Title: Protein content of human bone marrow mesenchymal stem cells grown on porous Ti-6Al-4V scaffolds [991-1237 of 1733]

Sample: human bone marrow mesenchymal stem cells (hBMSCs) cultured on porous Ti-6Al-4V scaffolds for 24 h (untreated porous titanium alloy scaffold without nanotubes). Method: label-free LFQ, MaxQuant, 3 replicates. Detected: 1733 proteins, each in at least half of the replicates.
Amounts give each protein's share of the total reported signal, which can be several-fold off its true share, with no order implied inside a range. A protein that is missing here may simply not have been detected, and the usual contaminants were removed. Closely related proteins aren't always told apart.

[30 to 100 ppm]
Gene	Name
ACAA1	3-ketoacyl-CoA thiolase, peroxisomal
ACAA2	3-ketoacyl-CoA thiolase, mitochondrial
ACADVL	Very long-chain specific acyl-CoA dehydrogenase, mitochondrial
ACO1	Cytoplasmic aconitate hydratase
ACTR10	Actin-related protein 10
ADI1	Acireductone dioxygenase
AGPS	Alkyldihydroxyacetonephosphate synthase, peroxisomal
AIFM1	Apoptosis-inducing factor 1, mitochondrial
AIMP2	Aminoacyl tRNA synthase complex-interacting multifunctional protein 2
ALDH1L1	Cytosolic 10-formyltetrahydrofolate dehydrogenase
ALDH1L2	Mitochondrial 10-formyltetrahydrofolate dehydrogenase
ALDH2	Aldehyde dehydrogenase, mitochondrial
ALDH7A1	Alpha-aminoadipic semialdehyde dehydrogenase
AMDHD2	N-acetylglucosamine-6-phosphate deacetylase
ANKHD1	Ankyrin repeat and KH domain-containing protein 1
ANPEP	Aminopeptidase N
AP2A1	AP-2 complex subunit alpha-1
APLP2	Amyloid beta precursor like protein 2
APOOL	MICOS complex subunit MIC27
ARF6	ADP-ribosylation factor 6
ARFIP1	Arfaptin-1
ARL6IP5	PRA1 family protein 3
ARSA	Arylsulfatase A
ASNS	Asparagine synthetase [glutamine-hydrolyzing]
ASPH	Aspartyl/asparaginyl beta-hydroxylase
ATL3	Atlastin-3
ATP1B3	Sodium/potassium-transporting ATPase subunit beta-3
ATP2A2	Sarcoplasmic/endoplasmic reticulum calcium ATPase 2
ATP6V0D1	V-type proton ATPase subunit d 1
ATP6V1H	V-type proton ATPase subunit H
BANF1	Barrier-to-autointegration factor
BPNT1	3'(2'),5'-bisphosphate nucleotidase 1
BPNT2	Golgi-resident adenosine 3',5'-bisphosphate 3'-phosphatase
BZW2	eIF5-mimic protein 1
C12orf57	Protein C10
C1QBP	Complement component 1 Q subcomponent-binding protein, mitochondrial
CARS1	Cysteine--tRNA ligase, cytoplasmic
CBX3/CBX1	Chromobox protein homolog 3
CCNH	Cyclin-H
CDC34	Ubiquitin-conjugating enzyme E2 R1
CDKN2A	Cyclin-dependent kinase inhibitor 2A
CEP170	Centrosomal protein of 170 kDa
CHI3L1	Chitinase-3-like protein 1
CHMP4B	Charged multivesicular body protein 4b
CLPP	ATP-dependent Clp protease proteolytic subunit, mitochondrial
CNN1	Calponin-1
COL12A1	Collagen alpha-1(XII) chain
COLGALT1	Procollagen galactosyltransferase 1
COPB2	Coatomer subunit beta'
COPS3	COP9 signalosome complex subunit 3
COPS7A	COP9 signalosome complex subunit 7a
COX6C	Cytochrome c oxidase subunit 6C
CRIM1	Cysteine-rich motor neuron 1 protein
CRK	Adapter molecule crk
CSE1L	Exportin-2
CTNNB1	Catenin beta-1
CTPS1	CTP synthase 1
DAZAP1	DAZ-associated protein 1
DDX1	ATP-dependent RNA helicase DDX1
DERA	Deoxyribose-phosphate aldolase
DHX9	ATP-dependent RNA helicase A
DIABLO	Diablo IAP-binding mitochondrial protein
DLAT	Dihydrolipoyllysine-residue acetyltransferase component of pyruvate dehydrogenase complex, mitochondrial
DNAJB11	DnaJ homolog subfamily B member 11
DNAJC3	DnaJ homolog subfamily C member 3
DNPH1	5-hydroxymethyl-dUMP N-hydrolase
DPM1	Dolichol-phosphate mannosyltransferase subunit 1
DPP3	Dipeptidyl peptidase 3
DPP4	Dipeptidyl peptidase 4
DYNLL1	Dynein light chain 1, cytoplasmic
ECI2	Enoyl-CoA delta isomerase 2
EEA1	Early endosome antigen 1
EIF2A	Eukaryotic translation initiation factor 2A
EIF2S3/EIF2S3B	Eukaryotic translation initiation factor 2 subunit 3
EIF3A	Eukaryotic translation initiation factor 3 subunit A
EIF3J	Eukaryotic translation initiation factor 3 subunit J
EIF3L	Eukaryotic translation initiation factor 3 subunit L
EIF5	Eukaryotic translation initiation factor 5
ELP4	Elongator complex protein 4
EMC2	ER membrane protein complex subunit 2
ENO2	Gamma-enolase
EPHX1	Epoxide hydrolase 1
ERLIN1	Erlin-1
ESYT1	Extended synaptotagmin-1
FAM3C	Protein FAM3C
FAP	Prolyl endopeptidase FAP
FARSA	Phenylalanine--tRNA ligase alpha subunit
FARSB	Phenylalanine--tRNA ligase beta subunit
FDFT1	Squalene synthase
FECH	Ferrochelatase, mitochondrial
FN3KRP	Ketosamine-3-kinase
GART	Trifunctional purine biosynthetic protein adenosine-3
GFPT1	Glutamine--fructose-6-phosphate aminotransferase [isomerizing] 1
GM2A	Ganglioside GM2 activator
GMPPB	Mannose-1-phosphate guanylyltransferase catalytic subunit beta
GMPS	GMP synthase [glutamine-hydrolyzing]
GNAS	Guanine nucleotide-binding protein G(s) subunit alpha isoforms short
GOLT1B	Vesicle transport protein GOT1B
GOSR2	Golgi SNAP receptor complex member 2
GPNMB	Transmembrane glycoprotein NMB
GPX1	Glutathione peroxidase 1
GPX4	Phospholipid hydroperoxide glutathione peroxidase GPX4
H1-5	Histone H1.5
H4C1	Histone H4
HK1	Hexokinase-1
HMGCS1	Hydroxymethylglutaryl-CoA synthase, cytoplasmic
HMOX2	Heme oxygenase 2
HNRNPA0	Heterogeneous nuclear ribonucleoprotein A0
HNRNPA3	Heterogeneous nuclear ribonucleoprotein A3
HSD17B4	Peroxisomal multifunctional enzyme type 2
HSPA4	Heat shock 70 kDa protein 4
HSPH1	Heat shock protein 105 kDa
HUWE1	E3 ubiquitin-protein ligase HUWE1
IARS1	Isoleucine--tRNA ligase, cytoplasmic
IGF2BP2	Insulin-like growth factor 2 mRNA-binding protein 2
ILVBL	2-hydroxyacyl-CoA lyase 2
ITGA3	Integrin alpha-3
ITGB5	Integrin beta-5
IVD	Isovaleryl-CoA dehydrogenase, mitochondrial
JPT2	Jupiter microtubule associated homolog 2
KARS1	Lysine--tRNA ligase
KHSRP	Far upstream element-binding protein 2
LARS1	Leucine--tRNA ligase, cytoplasmic
LRP10	Low-density lipoprotein receptor-related protein 10
LRRC47	Leucine-rich repeat-containing protein 47
LSM3	U6 snRNA-associated Sm-like protein LSm3
MAPRE2	Microtubule-associated protein RP/EB family member 2
ME1	NADP-dependent malic enzyme
MMP2	72 kDa type IV collagenase
MNAT1	CDK-activating kinase assembly factor MAT1
MRC2	C-type mannose receptor 2
MRPL12	Large ribosomal subunit protein bL12m
MRPL4	Large ribosomal subunit protein uL4m
MRPL45	Large ribosomal subunit protein mL45
MRPL46	Large ribosomal subunit protein mL46
MRPS34	Small ribosomal subunit protein mS34
MXRA8	Matrix remodeling-associated protein 8
MYADM	Myeloid-associated differentiation marker
NAMPT	Nicotinamide phosphoribosyltransferase
NCLN	BOS complex subunit NCLN
NDUFA10	NADH dehydrogenase [ubiquinone] 1 alpha subcomplex subunit 10, mitochondrial
NDUFA9	NADH dehydrogenase [ubiquinone] 1 alpha subcomplex subunit 9, mitochondrial
NDUFB8	NADH dehydrogenase [ubiquinone] 1 beta subcomplex subunit 8, mitochondrial
NEU1	Sialidase-1
NHERF1	Na(+)/H(+) exchange regulatory cofactor NHE-RF1
NIPSNAP3A	Protein NipSnap homolog 3A
NMT1	Glycylpeptide N-tetradecanoyltransferase 1
NPC2	NPC intracellular cholesterol transporter 2
NPLOC4	Nuclear protein localization protein 4 homolog
NRBP1	Nuclear receptor-binding protein
NRP1	Neuropilin-1
NSFL1C	NSFL1 cofactor p47
NUCB2	Nucleobindin-2
P3H3	Prolyl 3-hydroxylase 3
PAK2	Serine/threonine-protein kinase PAK 2
PAPSS1	Bifunctional 3'-phosphoadenosine 5'-phosphosulfate synthase 1
PCYOX1	Prenylcysteine oxidase 1
PCYT1A	Choline-phosphate cytidylyltransferase A
PCYT2	Ethanolamine-phosphate cytidylyltransferase
PDCD6IP	Programmed cell death 6-interacting protein
PDGFRB	Platelet-derived growth factor receptor beta
PEF1	Peflin
PFDN1	Prefoldin subunit 1
PFDN6	Prefoldin subunit 6
PFKP	ATP-dependent 6-phosphofructokinase, platelet type
PGM2	Phosphopentomutase
PI4K2A	Phosphatidylinositol 4-kinase type 2-alpha
PIP4K2A	Phosphatidylinositol 5-phosphate 4-kinase type-2 alpha
PIR	Pirin
PLBD2	Putative phospholipase B-like 2
PMPCB	Mitochondrial-processing peptidase subunit beta
PPM1F	Protein phosphatase 1F
PPP1CA	Serine/threonine-protein phosphatase PP1-alpha catalytic subunit
PRKAA1	5'-AMP-activated protein kinase catalytic subunit alpha-1
PRMT1	Protein arginine N-methyltransferase 1
PRMT5	Protein arginine N-methyltransferase 5
PSAP	Prosaposin
PSMC2	26S proteasome regulatory subunit 7
PSMG2	Proteasome assembly chaperone 2
PTK7	Inactive tyrosine-protein kinase 7
PTPN11	Tyrosine-protein phosphatase non-receptor type 11
PURB	Transcriptional regulator protein Pur-beta
PYCR2	Pyrroline-5-carboxylate reductase 2
PYGB	Glycogen phosphorylase, brain form
RAB21	Ras-related protein Rab-21
RAB32	Ras-related protein Rab-32
RABAC1	Prenylated Rab acceptor protein 1
RAC2	Ras-related C3 botulinum toxin substrate 2
RAD23B	UV excision repair protein RAD23 homolog B
RBM10	RNA-binding protein 10
RRAS2	Ras-related protein R-Ras2
RTCA	RNA 3'-terminal phosphate cyclase
RUVBL2	RuvB-like 2
SAE1	SUMO-activating enzyme subunit 1
SCARB2	Lysosome membrane protein 2
SCFD1	Sec1 family domain-containing protein 1
SDF2	Stromal cell-derived factor 2
SEC24D	Protein transport protein Sec24D
SELENOM	Selenoprotein M
SEPTIN8	Septin-8
SETD2	Histone-lysine N-methyltransferase SETD2
SFPQ	Splicing factor, proline- and glutamine-rich
SGTA	Small glutamine-rich tetratricopeptide repeat-containing protein alpha
SH3GL1	Endophilin-A2
SLC1A5	Neutral amino acid transporter B(0)
SLC38A2	Sodium-coupled neutral amino acid symporter 2
SLC7A5	Large neutral amino acids transporter small subunit 1
SMS	Spermine synthase
SORD	Sorbitol dehydrogenase
SRC	Proto-oncogene tyrosine-protein kinase Src
SRP54	Signal recognition particle subunit SRP54
SRP68	Signal recognition particle subunit SRP68
SRPRA	Signal recognition particle receptor subunit alpha
SSRP1	FACT complex subunit SSRP1
STAM2	Signal transducing adapter molecule 2
STAU1	Double-stranded RNA-binding protein Staufen homolog 1
STING1	Stimulator of interferon genes protein
STK24	Serine/threonine-protein kinase 24
STX18	Syntaxin-18
SUB1	Activated RNA polymerase II transcriptional coactivator p15
SUGT1	Protein SGT1 homolog
SURF4	Surfeit locus protein 4
SWAP70	Switch-associated protein 70
TBL2	Transducin beta-like protein 2
TCIRG1	V-type proton ATPase 116 kDa subunit a 3
TFG	Protein TFG
TGFB1I1	Transforming growth factor beta-1-induced transcript 1 protein
TNPO1	Transportin-1
TOMM20	Mitochondrial import receptor subunit TOM20 homolog
TOR1AIP1	Torsin-1A-interacting protein 1
TPBG	Trophoblast glycoprotein
TRIOBP	TRIO and F-actin-binding protein
TRIP6	Thyroid receptor-interacting protein 6
TWF1	Twinfilin-1
U2AF2	Splicing factor U2AF 65 kDa subunit
UBE2H	Ubiquitin-conjugating enzyme E2 H
UBE2L6	Ubiquitin/ISG15-conjugating enzyme E2 L6
UBLCP1	Ubiquitin-like domain-containing CTD phosphatase 1
UBXN4	UBX domain-containing protein 4
UFD1	Ubiquitin recognition factor in ER-associated degradation protein 1
UGGT1	UDP-glucose:glycoprotein glucosyltransferase 1
UQCRFS1/UQCRFS1P1	Cytochrome b-c1 complex subunit Rieske, mitochondrial
UROD	Uroporphyrinogen decarboxylase
VPS35	Vacuolar protein sorting-associated protein 35
VPS4B	Vacuolar protein sorting-associated protein 4B
XPNPEP1	Xaa-Pro aminopeptidase 1
ZNF207	BUB3-interacting and GLEBS motif-containing protein ZNF207